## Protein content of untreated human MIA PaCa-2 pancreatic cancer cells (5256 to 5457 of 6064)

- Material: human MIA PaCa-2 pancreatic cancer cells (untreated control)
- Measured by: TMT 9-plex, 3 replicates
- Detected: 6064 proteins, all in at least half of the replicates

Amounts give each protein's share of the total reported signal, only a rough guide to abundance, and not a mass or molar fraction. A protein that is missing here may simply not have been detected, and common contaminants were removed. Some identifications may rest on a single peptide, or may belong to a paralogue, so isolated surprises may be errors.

| symbol | accession | name | amount (ppm) |
| --- | --- | --- | --- |
| ZNF609 | O15014 | Zinc finger protein 609 | 9.1 |
| VPS50 | Q96JG6 | Syndetin | 9.1 |
| TTL | Q8NG68 | Tubulin--tyrosine ligase | 9.1 |
| SNAPC3 | Q92966 | snRNA-activating protein complex subunit 3 | 9 |
| RGPD1 | P0DJD0 | RANBP2-like and GRIP domain-containing protein 1 | 9 |
| DNAJC21 | Q5F1R6 | DnaJ homolog subfamily C member 21 | 9 |
| FNTA | P49354 | Protein farnesyltransferase/geranylgeranyltransferase type-1 subunit alpha | 9 |
| GEMIN7 | Q9H840 | Gem-associated protein 7 | 9 |
| KAT14 | Q9H8E8 | Cysteine-rich protein 2-binding protein | 9 |
| CAPN5 | O15484 | Calpain-5 | 9 |
| ZBTB8OS | Q8IWT0 | Protein archease | 9 |
| CORO2A | Q92828 | Coronin-2A | 9 |
| TAF1C | Q15572 | TATA box-binding protein-associated factor RNA polymerase I subunit C | 9 |
| DOLK | Q9UPQ8 | Dolichol kinase | 9 |
| DSTYK | Q6XUX3 | Dual serine/threonine and tyrosine protein kinase | 9 |
| UBTD2 | Q8WUN7 | Ubiquitin domain-containing protein 2 | 8.9 |
| TVP23C | Q96ET8 | Golgi apparatus membrane protein TVP23 homolog C | 8.9 |
| SLITRK3 | O94933 | SLIT and NTRK-like protein 3 | 8.9 |
| PIP5K1A | Q99755 | Phosphatidylinositol 4-phosphate 5-kinase type-1 alpha | 8.9 |
| GSDME | O60443 | Gasdermin-E | 8.9 |
| TANC1 | Q9C0D5 | Protein TANC1 | 8.9 |
| AS3MT | Q9HBK9 | Arsenite methyltransferase | 8.9 |
| HDAC5 | Q9UQL6 | Histone deacetylase 5 | 8.9 |
| TARS3 | A2RTX5 | Threonine--tRNA ligase 2, cytoplasmic | 8.9 |
| CDCA5 | Q96FF9 | Sororin | 8.9 |
| C1GALT1C1 | Q96EU7 | C1GALT1-specific chaperone 1 | 8.9 |
| RNF169 | Q8NCN4 | E3 ubiquitin-protein ligase RNF169 | 8.9 |
| FOXRED2 | Q8IWF2 | FAD-dependent oxidoreductase domain-containing protein 2 | 8.9 |
| TMED8 | Q6PL24 | Protein TMED8 | 8.8 |
| CHTF18 | Q8WVB6 | Chromosome transmission fidelity protein 18 homolog | 8.8 |
| SLC38A7 | Q9NVC3 | Sodium-coupled neutral amino acid transporter 7 | 8.8 |
| HAUS2 | Q9NVX0 | HAUS augmin-like complex subunit 2 | 8.8 |
| ARPIN | Q7Z6K5 | Arpin | 8.8 |
| IFIT2 | P09913 | Interferon-induced protein with tetratricopeptide repeats 2 | 8.8 |
| FKRP | Q9H9S5 | Ribitol 5-phosphate transferase FKRP | 8.8 |
| GMNN | O75496 | Geminin | 8.8 |
| DHX40 | Q8IX18 | Probable ATP-dependent RNA helicase DHX40 | 8.7 |
| RALGAPB | Q86X10 | Ral GTPase-activating protein subunit beta | 8.7 |
| KMT2B | Q9UMN6 | Histone-lysine N-methyltransferase 2B | 8.7 |
| REEP3 | Q6NUK4 | Receptor expression-enhancing protein 3 | 8.7 |
| NEK7 | Q8TDX7 | Serine/threonine-protein kinase Nek7 | 8.7 |
| D2HGDH | Q8N465 | D-2-hydroxyglutarate dehydrogenase, mitochondrial | 8.7 |
| ESS2 | Q96DF8 | Splicing factor ESS-2 homolog | 8.7 |
| CHST14 | Q8NCH0 | Carbohydrate sulfotransferase 14 | 8.7 |
| GSK3B | P49841 | Glycogen synthase kinase-3 beta | 8.7 |
| CDC25C | P30307 | M-phase inducer phosphatase 3 | 8.7 |
| TLL2 | Q9Y6L7 | Tolloid-like protein 2 | 8.7 |
| HLCS | P50747 | Biotin--protein ligase | 8.7 |
| KANK2 | Q63ZY3 | KN motif and ankyrin repeat domain-containing protein 2 | 8.7 |
| HRC | P23327 | Sarcoplasmic reticulum histidine-rich calcium-binding protein | 8.6 |
| MKRN2 | Q9H000 | E3 ubiquitin-protein ligase makorin-2 | 8.6 |
| FBLN1 | P23142 | Fibulin-1 | 8.6 |
| LRRC8A | Q8IWT6 | Volume-regulated anion channel subunit LRRC8A | 8.6 |
| SUPT5H | O00267 | Transcription elongation factor SPT5 | 8.6 |
| AP4E1 | Q9UPM8 | AP-4 complex subunit epsilon-1 | 8.6 |
| GRK6 | P43250 | G protein-coupled receptor kinase 6 | 8.5 |
| LZTFL1 | Q9NQ48 | Leucine zipper transcription factor-like protein 1 | 8.5 |
| DTL | Q9NZJ0 | Denticleless protein homolog | 8.5 |
| RNF126 | Q9BV68 | E3 ubiquitin-protein ligase RNF126 | 8.5 |
| DTX3L | Q8TDB6 | E3 ubiquitin-protein ligase DTX3L | 8.5 |
| TRAF3IP1 | Q8TDR0 | TRAF3-interacting protein 1 | 8.5 |
| HSPA12A | O43301 | Heat shock 70 kDa protein 12A | 8.5 |
| PANK2 | Q9BZ23 | Pantothenate kinase 2, mitochondrial | 8.5 |
| IBTK | Q9P2D0 | Inhibitor of Bruton tyrosine kinase | 8.5 |
| EIF4ENIF1 | Q9NRA8 | Eukaryotic translation initiation factor 4E transporter | 8.5 |
| PIGA | P37287 | Phosphatidylinositol N-acetylglucosaminyltransferase subunit A | 8.4 |
| MBNL2 | Q5VZF2 | Muscleblind-like protein 2 | 8.4 |
| ARID4B | Q4LE39 | AT-rich interactive domain-containing protein 4B | 8.4 |
| RNF41 | Q9H4P4 | E3 ubiquitin-protein ligase NRDP1 | 8.4 |
| MADD | Q8WXG6 | MAP kinase-activating death domain protein | 8.4 |
| KLHDC4 | Q8TBB5 | Kelch domain-containing protein 4 | 8.4 |
| COA5 | Q86WW8 | Cytochrome c oxidase assembly factor 5 | 8.4 |
| RFLNB | Q8N5W9 | Refilin-B | 8.4 |
| MRM2 | Q9UI43 | rRNA methyltransferase 2, mitochondrial | 8.4 |
| SLIT3 | O75094 | Slit homolog 3 protein | 8.4 |
| LONP2 | Q86WA8 | Lon protease homolog 2, peroxisomal | 8.4 |
| KAT5 | Q92993 | Histone acetyltransferase KAT5 | 8.4 |
| NDUFA7 | O95182 | NADH dehydrogenase [ubiquinone] 1 alpha subcomplex subunit 7 | 8.4 |
| TRIM21 | P19474 | E3 ubiquitin-protein ligase TRIM21 | 8.4 |
| NECTIN2 | Q92692 | Nectin-2 | 8.4 |
| NTAN1 | Q96AB6 | Protein N-terminal asparagine amidohydrolase | 8.4 |
| CEP164 | Q9UPV0 | Centrosomal protein of 164 kDa | 8.3 |
| CEP85 | Q6P2H3 | Centrosomal protein of 85 kDa | 8.3 |
| TRIO | O75962 | Triple functional domain protein | 8.3 |
| KCNMA1 | Q12791 | Calcium-activated potassium channel subunit alpha-1 | 8.3 |
| CAPRIN2 | Q6IMN6 | Caprin-2 | 8.3 |
| LMBRD2 | Q68DH5 | G-protein coupled receptor-associated protein LMBRD2 | 8.3 |
| STAMBP | O95630 | STAM-binding protein | 8.2 |
| ATF1 | P18846 | Cyclic AMP-dependent transcription factor ATF-1 | 8.2 |
| FBXO28 | Q9NVF7 | F-box only protein 28 | 8.2 |
| ZBTB1 | Q9Y2K1 | Zinc finger and BTB domain-containing protein 1 | 8.2 |
| TPRN | Q4KMQ1 | Taperin | 8.2 |
| TCEA2 | Q15560 | Transcription elongation factor A protein 2 | 8.2 |
| MGAT4B | Q9UQ53 | Alpha-1,3-mannosyl-glycoprotein 4-beta-N-acetylglucosaminyltransferase B | 8.2 |
| TAF1B | Q53T94 | TATA box-binding protein-associated factor RNA polymerase I subunit B | 8.2 |
| ABCC4 | O15439 | ATP-binding cassette sub-family C member 4 | 8.2 |
| ZNF587 | Q96SQ5 | Zinc finger protein 587 | 8.1 |
| RELL1 | Q8IUW5 | RELT-like protein 1 | 8.1 |
| TRAF6 | Q9Y4K3 | TNF receptor-associated factor 6 | 8.1 |
| NPDC1 | Q9NQX5 | Neural proliferation differentiation and control protein 1 | 8.1 |
| BEND3 | Q5T5X7 | BEN domain-containing protein 3 | 8.1 |
| SLC16A6 | O15403 | Monocarboxylate transporter 7 | 8.1 |
| OIP5 | O43482 | Protein Mis18-beta | 8.1 |
| SLC7A6OS | Q96CW6 | Probable RNA polymerase II nuclear localization protein SLC7A6OS | 8.1 |
| IRS1 | P35568 | Insulin receptor substrate 1 | 8.1 |
| PIK3R2 | O00459 | Phosphatidylinositol 3-kinase regulatory subunit beta | 8.1 |
| R3HCC1 | Q9Y3T6 | R3H and coiled-coil domain-containing protein 1 | 8 |
| ERG28 | Q9UKR5 | Ergosterol biosynthetic protein 28 homolog | 8 |
| GUF1 | Q8N442 | Translation factor GUF1, mitochondrial | 8 |
| SS18L2 | Q9UHA2 | SS18-like protein 2 | 8 |
| SLC67A1 | Q96BI1 | Solute carrier family 67 member A1 | 8 |
| ADCY7 | P51828 | Adenylate cyclase type 7 | 8 |
| ABL1 | P00519 | Tyrosine-protein kinase ABL1 | 8 |
| TMEM258 | P61165 | Dolichyl-diphosphooligosaccharide--protein glycosyltransferase subunit TMEM258 | 8 |
| CTIF | O43310 | CBP80/20-dependent translation initiation factor | 8 |
| FAM120B | Q96EK7 | Constitutive coactivator of peroxisome proliferator-activated receptor gamma | 8 |
| USP40 | Q9NVE5 | Ubiquitin carboxyl-terminal hydrolase 40 | 7.9 |
| FAM98C | Q17RN3 | Protein FAM98C | 7.9 |
| BLOC1S5 | Q8TDH9 | Biogenesis of lysosome-related organelles complex 1 subunit 5 | 7.9 |
| FXN | Q16595 | Frataxin, mitochondrial | 7.9 |
| NDUFA11 | Q86Y39 | NADH dehydrogenase [ubiquinone] 1 alpha subcomplex subunit 11 | 7.9 |
| IFT172 | Q9UG01 | Intraflagellar transport protein 172 homolog | 7.9 |
| MTMR1 | Q13613 | Phosphatidylinositol-3-phosphate phosphatase MTMR1 | 7.9 |
| CCNQ | Q8N1B3 | Cyclin-Q | 7.9 |
| SCLT1 | Q96NL6 | Sodium channel and clathrin linker 1 | 7.9 |
| ZGPAT | Q8N5A5 | Zinc finger CCCH-type with G patch domain-containing protein | 7.8 |
| PLXND1 | Q9Y4D7 | Plexin-D1 | 7.8 |
| FBXO38 | Q6PIJ6 | F-box only protein 38 | 7.8 |
| YIPF6 | Q96EC8 | Protein YIPF6 | 7.8 |
| MEF2D | Q14814 | Myocyte-specific enhancer factor 2D | 7.8 |
| GDAP1 | Q8TB36 | Ganglioside-induced differentiation-associated protein 1 | 7.8 |
| MAP3K2 | Q9Y2U5 | Mitogen-activated protein kinase kinase kinase 2 | 7.7 |
| CHUK | O15111 | Inhibitor of nuclear factor kappa-B kinase subunit alpha | 7.7 |
| RTN4 | Q9NQC3 | Reticulon-4 | 7.7 |
| CENPI | Q92674 | Centromere protein I | 7.7 |
| DSCC1 | Q9BVC3 | Sister chromatid cohesion protein DCC1 | 7.7 |
| NAF1 | Q96HR8 | H/ACA ribonucleoprotein complex non-core subunit NAF1 | 7.7 |
| MTHFR | P42898 | Methylenetetrahydrofolate reductase (NADPH) | 7.7 |
| TTI1 | O43156 | TELO2-interacting protein 1 homolog | 7.7 |
| ZRSR2 | Q15696 | U2 small nuclear ribonucleoprotein auxiliary factor 35 kDa subunit-related protein 2 | 7.7 |
| SUDS3 | Q9H7L9 | Sin3 histone deacetylase corepressor complex component SDS3 | 7.7 |
| EVI5L | Q96CN4 | EVI5-like protein | 7.7 |
| SPG11 | Q96JI7 | Spatacsin | 7.7 |
| ZDHHC14 | Q8IZN3 | Palmitoyltransferase ZDHHC14 | 7.6 |
| PRKCA | P17252 | Protein kinase C alpha type | 7.6 |
| TUBGCP3 | Q96CW5 | Gamma-tubulin complex component 3 | 7.6 |
| PJA2 | O43164 | E3 ubiquitin-protein ligase Praja-2 | 7.6 |
| UAP1L1 | Q3KQV9 | UDP-N-acetylhexosamine pyrophosphorylase-like protein 1 | 7.6 |
| SH3BP5 | O60239 | SH3 domain-binding protein 5 | 7.6 |
| ISG20L2 | Q9H9L3 | Interferon-stimulated 20 kDa exonuclease-like 2 | 7.6 |
| RUBCN | Q92622 | Run domain Beclin-1-interacting and cysteine-rich domain-containing protein | 7.6 |
| ALKBH1 | Q13686 | Nucleic acid dioxygenase ALKBH1 | 7.6 |
| PRMT6 | Q96LA8 | Protein arginine N-methyltransferase 6 | 7.6 |
| LPIN3 | Q9BQK8 | Phosphatidate phosphatase LPIN3 | 7.6 |
| ZNF627 | Q7L945 | Zinc finger protein 627 | 7.6 |
| IMPG2 | Q9BZV3 | Interphotoreceptor matrix proteoglycan 2 | 7.5 |
| HUS1 | O60921 | Checkpoint protein HUS1 | 7.5 |
| LRRC58 | Q96CX6 | Leucine-rich repeat-containing protein 58 | 7.5 |
| MTFP1 | Q9UDX5 | Mitochondrial fission process protein 1 | 7.5 |
| CYP4F11 | Q9HBI6 | Cytochrome P450 4F11 | 7.5 |
| ARAP1 | Q96P48 | Arf-GAP with Rho-GAP domain, ANK repeat and PH domain-containing protein 1 | 7.5 |
| TEPSIN | Q96N21 | AP-4 complex accessory subunit Tepsin | 7.5 |
| KIF23 | Q02241 | Kinesin-like protein KIF23 | 7.5 |
| COX16 | Q9P0S2 | Cytochrome c oxidase assembly protein COX16 homolog, mitochondrial | 7.5 |
| MAP3K20 | Q9NYL2 | Mitogen-activated protein kinase kinase kinase 20 | 7.5 |
| SEZ6L2 | Q6UXD5 | Seizure 6-like protein 2 | 7.5 |
| DIP2A | Q14689 | Disco-interacting protein 2 homolog A | 7.5 |
| PMS2 | P54278 | Mismatch repair endonuclease PMS2 | 7.5 |
| TOPORS | Q9NS56 | E3 ubiquitin-protein ligase Topors | 7.4 |
| URM1 | Q9BTM9 | Ubiquitin-related modifier 1 | 7.4 |
| SCRN1 | Q12765 | Secernin-1 | 7.4 |
| RIOK3 | O14730 | Serine/threonine-protein kinase RIO3 | 7.4 |
| CEACAM20 | Q6UY09 | Cell adhesion molecule CEACAM20 | 7.4 |
| COG6 | Q9Y2V7 | Conserved oligomeric Golgi complex subunit 6 | 7.4 |
| FRMD8P1 | Q9BZ68 | Putative FERM domain-containing protein FRMD8P1 | 7.4 |
| TMEM9B | Q9NQ34 | Transmembrane protein 9B | 7.4 |
| SINHCAF | Q9NP50 | SIN3-HDAC complex-associated factor | 7.3 |
| THAP12 | O43422 | 52 kDa repressor of the inhibitor of the protein kinase | 7.3 |
| RC3H1 | Q5TC82 | Roquin-1 | 7.3 |
| NMI | Q13287 | N-myc-interactor | 7.3 |
| CLCN6 | P51797 | H(+)/Cl(-) exchange transporter 6 | 7.3 |
| ERAP1 | Q9NZ08 | Endoplasmic reticulum aminopeptidase 1 | 7.3 |
| MLST8 | Q9BVC4 | Target of rapamycin complex subunit LST8 | 7.3 |
| ZBTB43 | O43298 | Zinc finger and BTB domain-containing protein 43 | 7.3 |
| PRMT9 | Q6P2P2 | Protein arginine N-methyltransferase 9 | 7.3 |
| KLHDC2 | Q9Y2U9 | Kelch domain-containing protein 2 | 7.3 |
| ZCCHC3 | Q9NUD5 | Zinc finger CCHC domain-containing protein 3 | 7.2 |
| RAVER2 | Q9HCJ3 | Ribonucleoprotein PTB-binding 2 | 7.2 |
| PUS3 | Q9BZE2 | tRNA pseudouridine(38/39) synthase | 7.2 |
| TUBA1A | Q71U36 | Tubulin alpha-1A chain | 7.2 |
| TECPR2 | O15040 | Tectonin beta-propeller repeat-containing protein 2 | 7.2 |
| ZNF787 | Q6DD87 | Zinc finger protein 787 | 7.2 |
| TCF3 | P15923 | Transcription factor E2-alpha | 7.2 |
| DHX35 | Q9H5Z1 | Probable ATP-dependent RNA helicase DHX35 | 7.2 |
| SH3BP5L | Q7L8J4 | SH3 domain-binding protein 5-like | 7.2 |
| MAP3K3 | Q99759 | Mitogen-activated protein kinase kinase kinase 3 | 7.2 |
| PDCD7 | Q8N8D1 | Programmed cell death protein 7 | 7.2 |
| C2orf49 | Q9BVC5 | Ashwin | 7.2 |
| HYI | Q5T013 | Putative hydroxypyruvate isomerase | 7.2 |
| RNF2 | Q99496 | E3 ubiquitin-protein ligase RING2 | 7.2 |
| GPN3 | Q9UHW5 | GPN-loop GTPase 3 | 7.2 |
| MTMR14 | Q8NCE2 | Phosphatidylinositol-3,5-bisphosphate 3-phosphatase MTMR14 | 7.2 |